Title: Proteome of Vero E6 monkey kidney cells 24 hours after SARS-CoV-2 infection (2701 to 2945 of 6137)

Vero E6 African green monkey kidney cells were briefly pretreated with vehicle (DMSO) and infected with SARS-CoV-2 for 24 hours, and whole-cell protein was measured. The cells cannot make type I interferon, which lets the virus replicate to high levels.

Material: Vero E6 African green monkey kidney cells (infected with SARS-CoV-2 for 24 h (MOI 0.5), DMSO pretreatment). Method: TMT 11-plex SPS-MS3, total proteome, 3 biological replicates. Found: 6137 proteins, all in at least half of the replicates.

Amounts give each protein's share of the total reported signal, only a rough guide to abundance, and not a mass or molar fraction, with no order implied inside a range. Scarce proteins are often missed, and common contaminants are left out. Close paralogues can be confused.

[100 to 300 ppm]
{"symbol": "A0A0D9QWP9", "accession": "A0A0D9QWP9", "name": "Ribosomal_L18e/L15P domain-containing protein"}
{"symbol": "A0A0D9QX21", "accession": "A0A0D9QX21", "name": "Large ribosomal subunit protein uL1m"}
{"symbol": "A0A0D9QY97", "accession": "A0A0D9QY97", "name": "DNA primase"}
{"symbol": "A0A0D9R1T3", "accession": "A0A0D9R1T3", "name": "Acidic leucine-rich nuclear phosphoprotein 32 family member"}
{"symbol": "A0A0D9R7Z4", "accession": "A0A0D9R7Z4", "name": "Heterogeneous nuclear ribonucleoprotein K"}
{"symbol": "A0A0D9R968", "accession": "A0A0D9R968", "name": "WD_REPEATS_REGION domain-containing protein"}
{"symbol": "A0A0D9RAQ7", "accession": "A0A0D9RAQ7", "name": "MICOS complex subunit"}
{"symbol": "A0A0D9REZ6", "accession": "A0A0D9REZ6", "name": "glutathione transferase"}
{"symbol": "A0A0D9RIC6", "accession": "A0A0D9RIC6", "name": "Acylphosphatase"}
{"symbol": "A0A0D9RKP3", "accession": "A0A0D9RKP3", "name": "UBIQUITIN_CONJUGAT_2 domain-containing protein"}
{"symbol": "A0A0D9RM30", "accession": "A0A0D9RM30", "name": "ATP binding cassette subfamily D member 1"}
{"symbol": "A0A0D9RMR7", "accession": "A0A0D9RMR7", "name": "Pyruvate kinase"}
{"symbol": "A0A0D9RXI5", "accession": "A0A0D9RXI5", "name": "Midasin"}
{"symbol": "A0A0D9RZ66", "accession": "A0A0D9RZ66", "name": "Protein kinase domain-containing protein"}
{"symbol": "A0A0D9S7E4", "accession": "A0A0D9S7E4", "name": "UCR_hinge domain-containing protein"}
{"symbol": "A0A0D9SA63", "accession": "A0A0D9SA63", "name": "Large ribosomal subunit protein uL29"}
{"symbol": "A0A0D9SB90", "accession": "A0A0D9SB90", "name": "Ribosome assembly factor mrt4"}
{"symbol": "A0A0D9SC11", "accession": "A0A0D9SC11", "name": "TATA-box binding protein associated factor 9"}
{"symbol": "ABCB8", "accession": "A0A0D9R333", "name": "ATP binding cassette subfamily B member 8"}
{"symbol": "ACAD11", "accession": "A0A0D9RDW0", "name": "Acyl-CoA dehydrogenase family member 11"}
{"symbol": "ACBD5", "accession": "A0A0D9RH91", "name": "Acyl-CoA binding domain containing 5"}
{"symbol": "ADI1", "accession": "A0A0D9R3N4", "name": "1,2-dihydroxy-3-keto-5-methylthiopentene dioxygenase"}
{"symbol": "AFTPH", "accession": "A0A0D9RQF2", "name": "Aftiphilin"}
{"symbol": "AGFG1", "accession": "A0A0D9R470", "name": "ArfGAP with FG repeats 1"}
{"symbol": "AKAP8L", "accession": "A0A0D9R196", "name": "A-kinase anchoring protein 8 like"}
{"symbol": "ALDH18A1", "accession": "A0A0D9R1G0", "name": "Aldehyde dehydrogenase 18 family member A1"}
{"symbol": "ALDH4A1", "accession": "A0A0D9S8E6", "name": "Multifunctional fusion protein"}
{"symbol": "ANKRD28", "accession": "A0A0D9RCK6", "name": "Ankyrin repeat domain 28"}
{"symbol": "ARAF", "accession": "A0A0D9RME4", "name": "A-Raf proto-oncogene, serine/threonine kinase"}
{"symbol": "ARCN1", "accession": "A0A0D9S3N4", "name": "Coatomer subunit delta"}
{"symbol": "ARFGAP2", "accession": "A0A0D9R064", "name": "ADP ribosylation factor GTPase activating protein 2"}
{"symbol": "ARL8A", "accession": "A0A0D9RNP1", "name": "ADP ribosylation factor like GTPase 8A"}
{"symbol": "ATG16L1", "accession": "A0A0D9R217", "name": "Autophagy related 16 like 1"}
{"symbol": "ATL2", "accession": "A0A0D9RIL0", "name": "Atlastin GTPase 2"}
{"symbol": "BCAP29", "accession": "A0A0D9RG29", "name": "B cell receptor associated protein 29"}
{"symbol": "BLMH", "accession": "A0A0D9R3B0", "name": "Bleomycin hydrolase"}
{"symbol": "BLOC1S2", "accession": "A0A0D9R009", "name": "Biogenesis of lysosomal organelles complex 1 subunit 2"}
{"symbol": "BPGM", "accession": "A0A0D9RA10", "name": "Phosphoglycerate mutase"}
{"symbol": "BPTF", "accession": "A0A0D9QW07", "name": "Bromodomain PHD finger transcription factor"}
{"symbol": "BUD23", "accession": "A0A0D9S007", "name": "BUD23 rRNA methyltransferase and ribosome maturation factor"}
{"symbol": "C12orf10", "accession": "A0A0D9QZM4", "name": "Chromosome 12 open reading frame 10"}
{"symbol": "C17orf75", "accession": "A0A0D9R234", "name": "Chromosome 17 open reading frame 75"}
{"symbol": "CAPNS1", "accession": "A0A0D9QW63", "name": "Calpain small subunit 1"}
{"symbol": "CASP3", "accession": "A0A0D9S2F1", "name": "Caspase 3"}
{"symbol": "CBLB", "accession": "A0A0D9R1V2", "name": "Cbl proto-oncogene B"}
{"symbol": "CCDC90B", "accession": "A0A0D9QUM6", "name": "Coiled-coil domain containing 90B"}
{"symbol": "CCDC93", "accession": "A0A0D9RVF1", "name": "Coiled-coil domain containing 93"}
{"symbol": "CCNL1", "accession": "A0A0D9RI22", "name": "Cyclin L1"}
{"symbol": "CDC16", "accession": "A0A0D9RXT5", "name": "Cell division cycle 16"}
{"symbol": "CDC26", "accession": "A0A0D9RJ08", "name": "Cell division cycle 26"}
{"symbol": "CDC37L1", "accession": "A0A0D9R8V8", "name": "Cell division cycle 37 like 1"}
{"symbol": "CDK12", "accession": "A0A0D9S3B2", "name": "Cyclin dependent kinase 12"}
{"symbol": "CDK5RAP3", "accession": "A0A0D9S3P3", "name": "CDK5 regulatory subunit associated protein 3"}
{"symbol": "CEBPZ", "accession": "A0A0D9RIE2", "name": "CCAAT enhancer binding protein zeta"}
{"symbol": "CELF1", "accession": "A0A0D9R0F6", "name": "CUGBP Elav-like family member 1"}
{"symbol": "CHID1", "accession": "A0A0D9RDP8", "name": "Chitinase domain containing 1"}
{"symbol": "CHMP2B", "accession": "A0A0D9R0U2", "name": "Charged multivesicular body protein 2B"}
{"symbol": "CLUH", "accession": "A0A0D9RMR8", "name": "Clustered mitochondria protein homolog"}
{"symbol": "CNOT4", "accession": "A0A0D9R9Q8", "name": "CCR4-NOT transcription complex subunit 4"}
{"symbol": "COL6A2", "accession": "A0A0D9R4H0", "name": "Collagen type VI alpha 2 chain"}
{"symbol": "COMTD1", "accession": "A0A0D9R9T0", "name": "Catechol-O-methyltransferase domain containing 1"}
{"symbol": "COX8A", "accession": "A0A0D9R3I7", "name": "Cytochrome c oxidase subunit 8A"}
{"symbol": "CPD", "accession": "A0A0D9R396", "name": "Carboxypeptidase D"}
{"symbol": "CPSF6", "accession": "A0A0D9QW47", "name": "Cleavage and polyadenylation specific factor 6"}
{"symbol": "CTAGE1", "accession": "A0A0D9RYJ9", "name": "Cutaneous T cell lymphoma-associated antigen 1"}
{"symbol": "DCAF13", "accession": "A0A0D9RHJ1", "name": "DDB1 and CUL4 associated factor 13"}
{"symbol": "DDX50", "accession": "A0A0D9R5P7", "name": "DExD-box helicase 50"}
{"symbol": "DDX52", "accession": "A0A0D9R1D2", "name": "DExD-box helicase 52"}
{"symbol": "DHPS", "accession": "A0A0D9R2Q6", "name": "Deoxyhypusine synthase"}
{"symbol": "DHX57", "accession": "A0A0D9RIR6", "name": "DExH-box helicase 57"}
{"symbol": "DHX8", "accession": "A0A0D9S174", "name": "DEAH-box helicase 8"}
{"symbol": "DR1", "accession": "A0A0D9S6Q9", "name": "Down-regulator of transcription 1"}
{"symbol": "DYNC2H1", "accession": "A0A0D9S262", "name": "Dynein cytoplasmic 2 heavy chain 1"}
{"symbol": "EIF2B2", "accession": "A0A0D9RID9", "name": "Eukaryotic translation initiation factor 2B subunit beta"}
{"symbol": "ETFDH", "accession": "A0A0D9S1U6", "name": "Electron transfer flavoprotein-ubiquinone oxidoreductase"}
{"symbol": "FAM107B", "accession": "A0A0D9RKV9", "name": "Family with sequence similarity 107 member B"}
{"symbol": "FAM3C", "accession": "A0A0D9RE10", "name": "Family with sequence similarity 3 member C"}
{"symbol": "FANCD2", "accession": "A0A0D9RCM4", "name": "FA complementation group D2"}
{"symbol": "FIS1", "accession": "A0A0D9RZL3", "name": "Mitochondrial fission 1 protein"}
{"symbol": "FRYL", "accession": "A0A0D9RX99", "name": "FRY like transcription coactivator"}
{"symbol": "FYTTD1", "accession": "A0A0D9R7Y3", "name": "Forty-two-three domain containing 1"}
{"symbol": "G3BP2", "accession": "A0A0D9QXD5", "name": "G3BP stress granule assembly factor 2"}
{"symbol": "GALNT12", "accession": "A0A0D9RF80", "name": "Polypeptide N-acetylgalactosaminyltransferase"}
{"symbol": "GATB", "accession": "A0A0D9S1J3", "name": "Glutamyl-tRNA(Gln) amidotransferase subunit B, mitochondrial"}
{"symbol": "GCLM", "accession": "A0A0D9S6Q5", "name": "Glutamate-cysteine ligase modifier subunit"}
{"symbol": "GID8", "accession": "A0A0D9RUK2", "name": "GID complex subunit 8 homolog"}
{"symbol": "GNL2", "accession": "A0A0D9S7R4", "name": "Nucleolar GTP-binding protein 2"}
{"symbol": "GPT2", "accession": "A0A0D9QZS1", "name": "Glutamic--pyruvic transaminase 2"}
{"symbol": "GRN", "accession": "A0A0D9S0V3", "name": "Granulin precursor"}
{"symbol": "GTF2B", "accession": "A0A0D9S6T9", "name": "General transcription factor IIB"}
{"symbol": "H2AFY2", "accession": "A0A0D9R7A8", "name": "Core histone macro-H2A"}
{"symbol": "HACD3", "accession": "A0A0D9RKL1", "name": "Very-long-chain (3R)-3-hydroxyacyl-CoA dehydratase"}
{"symbol": "HAUS3", "accession": "A0A0D9RT80", "name": "HAUS augmin like complex subunit 3"}
{"symbol": "HEBP2", "accession": "A0A0D9RWR4", "name": "Heme binding protein 2"}
{"symbol": "HERC4", "accession": "A0A0D9R593", "name": "HECT and RLD domain containing E3 ubiquitin protein ligase 4"}
{"symbol": "HLA-F", "accession": "A0A0D9R6V6", "name": "Major histocompatibility complex, class I, F"}
{"symbol": "HM13", "accession": "A0A0D9RK15", "name": "Histocompatibility minor 13"}
{"symbol": "HMOX1", "accession": "A0A0D9R769", "name": "Heme oxygenase 1"}
{"symbol": "HSD17B11", "accession": "A0A0D9QWD2", "name": "Hydroxysteroid 17-beta dehydrogenase 11"}
{"symbol": "IFI30", "accession": "A0A0D9QZB2", "name": "IFI30 lysosomal thiol reductase"}
{"symbol": "IFI35", "accession": "A0A0D9S1C4", "name": "Interferon induced protein 35"}
{"symbol": "IGBP1", "accession": "A0A0D9RH36", "name": "Immunoglobulin binding protein 1"}
{"symbol": "IPO13", "accession": "A0A0D9S7I5", "name": "Importin 13"}
{"symbol": "IRF2BP2", "accession": "A0A0D9RCI7", "name": "Interferon regulatory factor 2 binding protein 2"}
{"symbol": "ITPR2", "accession": "A0A0D9R5R7", "name": "Inositol 1,4,5-trisphosphate receptor type 2"}
{"symbol": "KBTBD11", "accession": "A0A0D9SB14", "name": "Kelch repeat and BTB domain containing 11"}
{"symbol": "KIAA1217", "accession": "A0A0D9RIZ4", "name": "KIAA1217"}
{"symbol": "KIF3C", "accession": "A0A0D9R8K6", "name": "Kinesin-like protein"}
{"symbol": "KPNA4", "accession": "A0A0D9RIK2", "name": "Importin subunit alpha"}
{"symbol": "KRI1", "accession": "A0A0D9R432", "name": "KRI1 homolog"}
{"symbol": "LIMCH1", "accession": "A0A0D9RWY7", "name": "LIM and calponin homology domains 1"}
{"symbol": "LIMD2", "accession": "A0A0D9QV51", "name": "LIM domain containing 2"}
{"symbol": "LRRC40", "accession": "A0A0D9S705", "name": "Leucine rich repeat containing 40"}
{"symbol": "LRRFIP2", "accession": "A0A0D9RNV4", "name": "LRR binding FLII interacting protein 2"}
{"symbol": "LYRM4", "accession": "A0A0D9R4P3", "name": "LYR motif containing 4"}
{"symbol": "MACROD1", "accession": "A0A0D9R3K5", "name": "Mono-ADP ribosylhydrolase 1"}
{"symbol": "MALT1", "accession": "A0A0D9RZY9", "name": "MALT1 paracaspase"}
{"symbol": "MAP2K3", "accession": "A0A0D9R5N3", "name": "Mitogen-activated protein kinase kinase 3"}
{"symbol": "MB21D2", "accession": "A0A0D9R9A8", "name": "Mab-21 domain containing 2"}
{"symbol": "MBNL1", "accession": "A0A0D9RHP8", "name": "Muscleblind like splicing regulator 1"}
{"symbol": "MCUR1", "accession": "A0A0D9R5C9", "name": "Mitochondrial calcium uniporter regulator 1"}
{"symbol": "MICAL3", "accession": "A0A0D9RP54", "name": "Microtubule associated monooxygenase, calponin and LIM domain containing 3"}
{"symbol": "MORF4L2", "accession": "A0A0D9S9Z2", "name": "Mortality factor 4 like 2"}
{"symbol": "MPI", "accession": "A0A0D9RPC6", "name": "Mannose-6-phosphate isomerase"}
{"symbol": "MRPL13", "accession": "A0A0D9REA3", "name": "Mitochondrial ribosomal protein L13"}
{"symbol": "MRPL30", "accession": "A0A0D9RXB6", "name": "Ribosomal_L30 domain-containing protein"}
{"symbol": "MRPL51", "accession": "A0A0D9RDU7", "name": "Mitochondrial ribosomal protein L51"}
{"symbol": "MRPS15", "accession": "A0A0D9S7S1", "name": "Mitochondrial ribosomal protein S15"}
{"symbol": "MRPS2", "accession": "A0A0D9RSW7", "name": "Mitochondrial ribosomal protein S2"}
{"symbol": "MRPS22", "accession": "A0A0D9RFG6", "name": "Mitochondrial ribosomal protein S22"}
{"symbol": "MTX1", "accession": "A0A0D9S590", "name": "Metaxin 1"}
{"symbol": "MVD", "accession": "A0A0D9S2A0", "name": "Diphosphomevalonate decarboxylase"}
{"symbol": "NBN", "accession": "A0A0D9RKD3", "name": "Nibrin"}
{"symbol": "NDUFA5", "accession": "A0A0D9RD31", "name": "NADH:ubiquinone oxidoreductase subunit A5"}
{"symbol": "NDUFAF4", "accession": "A0A0D9RPV4", "name": "NADH:ubiquinone oxidoreductase complex assembly factor 4"}
{"symbol": "NDUFB6", "accession": "A0A0D9RBV3", "name": "NADH:ubiquinone oxidoreductase subunit B6"}
{"symbol": "NDUFB8", "accession": "A0A0D9QZU4", "name": "NADH dehydrogenase [ubiquinone] 1 beta subcomplex subunit 8, mitochondrial"}
{"symbol": "NDUFS3", "accession": "A0A0D9R0H2", "name": "NADH:ubiquinone oxidoreductase core subunit S3"}
{"symbol": "NFIC", "accession": "A0A0D9RFL1", "name": "Nuclear factor 1"}
{"symbol": "NOLC1", "accession": "A0A0D9QZI5", "name": "Nucleolar and coiled-body phosphoprotein 1"}
{"symbol": "NRP1", "accession": "A0A0D9RG63", "name": "Neuropilin"}
{"symbol": "NUDT16L1", "accession": "A0A0D9R9I3", "name": "Nudix hydrolase 16 like 1"}
{"symbol": "NXN", "accession": "A0A0D9RP05", "name": "Nucleoredoxin"}
{"symbol": "OSBPL2", "accession": "A0A0D9RTC4", "name": "Oxysterol-binding protein"}
{"symbol": "OTUD6B", "accession": "A0A0D9RK73", "name": "OTU domain containing 6B"}
{"symbol": "PAAF1", "accession": "A0A0D9QVM5", "name": "Proteasomal ATPase associated factor 1"}
{"symbol": "PAX6", "accession": "A0A0D9QYX8", "name": "Paired box 6"}
{"symbol": "PBLD", "accession": "A0A0D9R5B2", "name": "Phenazine biosynthesis like protein domain containing"}
{"symbol": "PCYOX1", "accession": "A0A0D9RRK2", "name": "Prenylcysteine oxidase 1"}
{"symbol": "PDCD4", "accession": "A0A0D9QYN3", "name": "Programmed cell death 4"}
{"symbol": "PDCL", "accession": "A0A0D9RLS8", "name": "Phosducin like"}
{"symbol": "PFDN4", "accession": "A0A0D9RS33", "name": "Prefoldin subunit 4"}
{"symbol": "PGAP1", "accession": "A0A0D9RGL7", "name": "GPI inositol-deacylase"}
{"symbol": "PGK1", "accession": "A0A0D9REC9", "name": "Phosphoglycerate kinase"}
{"symbol": "PIP4K2B", "accession": "A0A0D9S3F5", "name": "Phosphatidylinositol-5-phosphate 4-kinase type 2 beta"}
{"symbol": "PLK1", "accession": "A0A0D9R331", "name": "Serine/threonine-protein kinase PLK"}
{"symbol": "PLSCR1", "accession": "A0A0D9RG51", "name": "Phospholipid scramblase"}
{"symbol": "PNP", "accession": "A0A0D9RVS9", "name": "Purine nucleoside phosphorylase"}
{"symbol": "POLD2", "accession": "A0A0D9RSN3", "name": "DNA polymerase delta 2, accessory subunit"}
{"symbol": "PPIL3", "accession": "A0A0D9REN3", "name": "Peptidyl-prolyl cis-trans isomerase"}
{"symbol": "PPP6C", "accession": "A0A0D9RME5", "name": "Serine/threonine-protein phosphatase"}
{"symbol": "PRKACA", "accession": "A0A0D9R215", "name": "Protein kinase cAMP-activated catalytic subunit alpha"}
{"symbol": "PRKAR1B", "accession": "A0A0D9RY74", "name": "Protein kinase cAMP-dependent type I regulatory subunit beta"}
{"symbol": "PRKCSH", "accession": "A0A0D9R358", "name": "Protein kinase C substrate 80K-H"}
{"symbol": "PRPF6", "accession": "A0A0D9RVW9", "name": "Pre-mRNA processing factor 6"}
{"symbol": "PRXL2A", "accession": "A0A0D9RAN2", "name": "Peroxiredoxin like 2A"}
{"symbol": "PSMB4", "accession": "A0A0D9S5T8", "name": "Proteasome subunit beta"}
{"symbol": "PSME4", "accession": "A0A0D9RMX8", "name": "Proteasome activator subunit 4"}
{"symbol": "PSMG1", "accession": "A0A0D9R7W8", "name": "Proteasome assembly chaperone 1"}
{"symbol": "PTGES", "accession": "A0A0D9RQ58", "name": "Prostaglandin E synthase"}
{"symbol": "PTTG1IP", "accession": "A0A0D9R582", "name": "PTTG1 interacting protein"}
{"symbol": "PUF60", "accession": "A0A0D9R949", "name": "Poly(U) binding splicing factor 60"}
{"symbol": "PYCR1", "accession": "A0A0D9S4P7", "name": "Pyrroline-5-carboxylate reductase"}
{"symbol": "RABEP1", "accession": "A0A0D9RK70", "name": "Rabaptin, RAB GTPase binding effector protein 1"}
{"symbol": "RALA", "accession": "A0A0D9RRS7", "name": "RAS like proto-oncogene A"}
{"symbol": "RBM19", "accession": "A0A0D9S498", "name": "RNA binding motif protein 19"}
{"symbol": "RBM33", "accession": "A0A0D9R2D7", "name": "RNA binding motif protein 33"}
{"symbol": "RHOB", "accession": "A0A0D9S9T1", "name": "Ras homolog family member B"}
{"symbol": "RILPL1", "accession": "A0A0D9S535", "name": "Rab interacting lysosomal protein like 1"}
{"symbol": "RIOK1", "accession": "A0A0D9R4X4", "name": "Serine/threonine-protein kinase RIO1"}
{"symbol": "RMDN1", "accession": "A0A0D9RKR1", "name": "Regulator of microtubule dynamics 1"}
{"symbol": "RMND1", "accession": "A0A0D9RP46", "name": "Required for meiotic nuclear division 1 homolog"}
{"symbol": "RNGTT", "accession": "A0A0D9RXM9", "name": "mRNA-capping enzyme"}
{"symbol": "RP2", "accession": "A0A0D9RMT4", "name": "Protein XRP2"}
{"symbol": "RPL22L1", "accession": "A0A0D9RJV6", "name": "Ribosomal protein L22 like 1"}
{"symbol": "RPRD1A", "accession": "A0A0D9RZ94", "name": "Regulation of nuclear pre-mRNA domain containing 1A"}
{"symbol": "RPS29", "accession": "A0A0D9RRX9", "name": "Small ribosomal subunit protein uS14"}
{"symbol": "RRAS", "accession": "A0A0D9S3X0", "name": "RAS related"}
{"symbol": "RRS1", "accession": "A0A0D9SB50", "name": "Ribosome biogenesis regulatory protein"}
{"symbol": "RSL24D1", "accession": "A0A0D9RGQ4", "name": "Ribosomal L24 domain containing 1"}
{"symbol": "RWDD4", "accession": "A0A0D9S2C7", "name": "RWD domain containing 4"}
{"symbol": "SCLY", "accession": "A0A0D9R197", "name": "Selenocysteine lyase"}
{"symbol": "SEMA7A", "accession": "A0A0D9RP10", "name": "Semaphorin 7A (John Milton Hagen blood group)"}
{"symbol": "SFXN3", "accession": "A0A0D9QZR4", "name": "Sidoreflexin"}
{"symbol": "SHTN1", "accession": "A0A0D9QXQ0", "name": "Shootin 1"}
{"symbol": "SLMAP", "accession": "A0A0D9RII5", "name": "Sarcolemma associated protein"}
{"symbol": "SMAD3", "accession": "A0A0D9RLF4", "name": "Mothers against decapentaplegic homolog"}
{"symbol": "SP3", "accession": "A0A0D9RQA6", "name": "Sp3 transcription factor"}
{"symbol": "SRSF2", "accession": "A0A0D9QYJ1", "name": "Serine and arginine rich splicing factor 2"}
{"symbol": "SRSF7", "accession": "A0A0D9RIM7", "name": "Serine and arginine rich splicing factor 7"}
{"symbol": "STAG2", "accession": "A0A0D9S0F3", "name": "Stromal antigen 2"}
{"symbol": "STAT5B", "accession": "A0A0D9S221", "name": "Signal transducer and activator of transcription"}
{"symbol": "STAU1", "accession": "A0A0D9RR49", "name": "Staufen double-stranded RNA binding protein 1"}
{"symbol": "STK10", "accession": "A0A0D9RB93", "name": "Serine/threonine kinase 10"}
{"symbol": "STK38", "accession": "A0A0D9RD24", "name": "Non-specific serine/threonine protein kinase"}
{"symbol": "STK4", "accession": "A0A0D9RP63", "name": "Serine/threonine kinase 4"}
{"symbol": "STOM", "accession": "A0A0D9RLJ0", "name": "Stomatin"}
{"symbol": "STUB1", "accession": "A0A0D9RIQ2", "name": "STIP1 homology and U-box containing protein 1"}
{"symbol": "STXBP2", "accession": "A0A0D9R7K6", "name": "Syntaxin binding protein 2"}
{"symbol": "SYNJ2", "accession": "A0A0D9RKR0", "name": "Synaptojanin 2"}
{"symbol": "TACC1", "accession": "A0A0D9RSA4", "name": "Transforming acidic coiled-coil containing protein 1"}
{"symbol": "TAF7", "accession": "A0A0D9S9I1", "name": "TATA-box binding protein associated factor 7"}
{"symbol": "TEX30", "accession": "A0A0D9RY23", "name": "Testis expressed 30"}
{"symbol": "THG1L", "accession": "A0A0D9RDV6", "name": "tRNA(His) guanylyltransferase"}
{"symbol": "THOC7", "accession": "A0A0D9RHT3", "name": "THO complex 7"}
{"symbol": "THTPA", "accession": "A0A0D9RTS9", "name": "Thiamine-triphosphatase"}
{"symbol": "TIAL1", "accession": "A0A0D9QXH3", "name": "TIA1 cytotoxic granule associated RNA binding protein like 1"}
{"symbol": "TMED10", "accession": "A0A0D9RI92", "name": "Transmembrane p24 trafficking protein 10"}
{"symbol": "TMEM102", "accession": "A0A0D9RH42", "name": "Transmembrane protein 102"}
{"symbol": "TMEM199", "accession": "A0A0D9R4S2", "name": "Transmembrane protein 199"}
{"symbol": "TMX4", "accession": "A0A0D9RM53", "name": "Thioredoxin related transmembrane protein 4"}
{"symbol": "TNIP1", "accession": "A0A0D9RFW6", "name": "TNFAIP3 interacting protein 1"}
{"symbol": "TOR1AIP2", "accession": "A0A0D9RII3", "name": "Torsin 1A interacting protein 2"}
{"symbol": "TP53RK", "accession": "A0A0D9RQT4", "name": "TP53 regulating kinase"}
{"symbol": "TPBG", "accession": "A0A0D9SAA7", "name": "Trophoblast glycoprotein"}
{"symbol": "TPM3", "accession": "A0A0D9S5H6", "name": "Tropomyosin 3"}
{"symbol": "TRMT2A", "accession": "A0A0D9RHV3", "name": "tRNA methyltransferase 2 homolog A"}
{"symbol": "TRMT61B", "accession": "A0A0D9RE34", "name": "tRNA methyltransferase 61B"}
{"symbol": "TRUB1", "accession": "A0A0D9QXX4", "name": "TruB pseudouridine synthase family member 1"}
{"symbol": "UBN2", "accession": "A0A0D9R7V3", "name": "Ubinuclein 2"}
{"symbol": "UBR2", "accession": "A0A0D9RGA4", "name": "E3 ubiquitin-protein ligase"}
{"symbol": "UCHL5", "accession": "A0A0D9RLR3", "name": "Ubiquitin carboxyl-terminal hydrolase"}
{"symbol": "UGGT2", "accession": "A0A0D9RY64", "name": "UDP-glucose glycoprotein glucosyltransferase 2"}
{"symbol": "UPF2", "accession": "A0A0D9RLP5", "name": "UPF2 regulator of nonsense mediated mRNA decay"}
{"symbol": "USP48", "accession": "A0A0D9S8B3", "name": "Ubiquitin specific peptidase 48"}
{"symbol": "VPS36", "accession": "A0A0D9RYJ8", "name": "Vacuolar protein sorting 36 homolog"}
{"symbol": "VPS51", "accession": "A0A0D9R5J4", "name": "VPS51 subunit of GARP complex"}
{"symbol": "WDR18", "accession": "A0A0D9RJC3", "name": "WD repeat domain 18"}
{"symbol": "WDR70", "accession": "A0A0D9RWQ2", "name": "WD repeat domain 70"}
{"symbol": "XPNPEP3", "accession": "A0A0D9R0M0", "name": "X-prolyl aminopeptidase 3"}
{"symbol": "XRCC1", "accession": "A0A0D9S1A8", "name": "X-ray repair cross complementing 1"}
{"symbol": "ZBED1", "accession": "A0A0D9SDT7", "name": "Zinc finger BED-type containing 1"}
{"symbol": "ZNF326", "accession": "A0A0D9S6S9", "name": "Zinc finger protein 326"}
{"symbol": "ZNF330", "accession": "A0A0D9S111", "name": "Zinc finger protein 330"}
{"symbol": "ZNF830", "accession": "A0A0D9S9B0", "name": "Zinc finger protein 830"}